Polar metabolites and fatty acids of parental mouse 4T1 breast cancer cells, negative ion mode

Parental 4T1 mouse mammary carcinoma cells were cultured, washed and extracted in cold methanol, acetonitrile and water at a fixed cell number. The extracts were analysed by liquid chromatography–mass spectrometry in negative ion mode, which favours acids, phosphorylated sugars, nucleotides and free fatty acids.

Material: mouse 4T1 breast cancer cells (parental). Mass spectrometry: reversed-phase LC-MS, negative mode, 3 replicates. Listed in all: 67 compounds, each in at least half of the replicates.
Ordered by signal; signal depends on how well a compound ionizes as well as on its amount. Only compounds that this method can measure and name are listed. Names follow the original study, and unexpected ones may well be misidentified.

| metabolite | seen in |
| --- | --- |
| Palmitic acid | 3/3 |
| Lactic acid | 3/3 |
| Stearic acid | 3/3 |
| Glutathione | 3/3 |
| 5-Oxoproline | 3/3 |
| Pentose phosphate | 3/3 |
| FA 18:1 | 3/3 |
| Succinic acid | 3/3 |
| Malic acid | 3/3 |
| Myristic acid | 3/3 |
| 2-Phosphoglyceric acid or 3-Phosphoglyceric acid | 3/3 |
| Hexose phosphate | 3/3 |
| AMP | 3/3 |
| Lauric acid | 3/3 |
| Pantothenic acid | 3/3 |
| Citric acid | 3/3 |
| Pyruvic acid | 3/3 |
| NAD+ | 3/3 |
| FA 20:4 | 3/3 |
| UDP-glucose | 3/3 |
| Glucose | 3/3 |
| ADP | 3/3 |
| FA 18:2 | 3/3 |
| Glutamine | 3/3 |
| Sedoheptulose 7-phosphate | 3/3 |
| UDP-N-acetylglucosamine | 3/3 |
| Fumaric acid | 3/3 |
| Phosphoethanolamine | 3/3 |
| Phosphoenolpyruvic acid | 3/3 |
| ATP | 3/3 |
| Glutathione disulfide | 3/3 |
| Docosahexaenoic acid | 3/3 |
| UDP-glucuronic acid | 3/3 |
| Pantetheine 4'-phosphate | 3/3 |
| 1,3-Bisphosphoglyceric acid | 3/3 |
| UDP | 3/3 |
| CMP | 3/3 |
| UMP | 3/3 |
| GMP | 3/3 |
| Glycerol 3-phosphate | 3/3 |
| 2-Hydroxyglutaric acid | 3/3 |
| CDP | 3/3 |
| Fructose 1,6-bisphosphate | 3/3 |
| UTP | 3/3 |
| Glyceraldehyde 3-phosphate or Dihydroxyacetone phosphate | 3/3 |
| GDP | 3/3 |
| FAD | 3/3 |
| FA 14:1 | 3/3 |
| N-Acetylglucosamine | 3/3 |
| Uric acid | 3/3 |
| Arabinose or Xylulose or Xylose | 3/3 |
| EPA | 3/3 |
| 6-Phosphogluconic acid | 3/3 |
| ADP-ribose | 3/3 |
| 2-Oxoglutaric acid | 3/3 |
| Phosphoserine | 3/3 |
| GTP | 3/3 |
| NADH | 3/3 |
| Glycerophosphoethanolamine | 3/3 |
| FA 18:3 | 3/3 |
| CTP | 3/3 |
| Glucosamine 1-phosphate | 2/3 |
| Pantetheine | 3/3 |
| FMN | 3/3 |
| FADH2 | 3/3 |
| S-Glutathionylcysteine | 2/3 |
| Hexuronic acid | 3/3 |

Lactate and palmitic acid rank highest; abundant lactate is expected for glycolytic tumour cells. Stearic acid and glutathione also rank high. Reduced glutathione is far more abundant than its disulfide, consistent with a largely reduced cellular thiol pool.